40S ribosomal protein S24 (LOC100802918) in Glycine max

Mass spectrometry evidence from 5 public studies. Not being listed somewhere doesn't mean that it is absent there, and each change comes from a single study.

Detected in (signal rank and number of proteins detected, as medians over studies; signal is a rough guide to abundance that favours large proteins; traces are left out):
* alternative protein food — no. 420 of 4300 (1 study)
* radicle — no. 490 of 3100 (1 study)
* root — no. 1200 of 5500 (1 study)
* leaf — no. 1100 of 4500 (2 studies, 960 to 1300)